# CHD8 (Chromodomain-helicase-DNA-binding protein 8), Ovis aries

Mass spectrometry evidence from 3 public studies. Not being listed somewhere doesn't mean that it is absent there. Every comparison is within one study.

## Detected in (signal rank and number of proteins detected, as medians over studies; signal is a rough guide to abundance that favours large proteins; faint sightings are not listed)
- sperm | no. 300 of 580 (1 study)
- liver | no. 970 of 4800 (1 study)
- lymphatic muscle cells | no. 530 of 770 (1 study)